**CLINT1 (Clathrin interactor 1) in Bos taurus**

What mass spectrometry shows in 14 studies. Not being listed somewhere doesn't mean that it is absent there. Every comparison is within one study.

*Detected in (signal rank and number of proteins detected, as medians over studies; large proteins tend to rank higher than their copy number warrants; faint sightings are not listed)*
* testis [no. 420 of 4400 (1 study)]
* arcuate nucleus [no. 820 of 4300 (1 study)]
* kidney [no. 930 of 5200 (1 study)]
* granulosa cells [no. 840 of 4100 (1 study)]
* myoblasts [no. 980 of 4800 (1 study)]
* rumen epithelium [no. 840 of 3000 (1 study)]
* blastocyst [no. 800 of 2200 (2 studies, 620 to 970)]
* MDBK cells [no. 980 of 3100 (1 study)]
* anterior pituitary [no. 1100 of 3800 (1 study)]
* MDBK cells (Bos taurus with Caprine alphaherpesvirus 1) [no. 1000 of 3100 (1 study)]
* 4-6 cell embryo [no. 860 of 1600 (1 study)]
* milk somatic cells [no. 1000 of 1500 (1 study)]
* endometrial epithelial cells [no. 1100 of 1700 (1 study)]
* submandibular gland [no. 1700 of 3100 (1 study)]

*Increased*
* pools of 4 in vivo-developed embryos from Holstein donor cows | blastocyst vs 8-12 cell stage | 3.3-fold (n=4)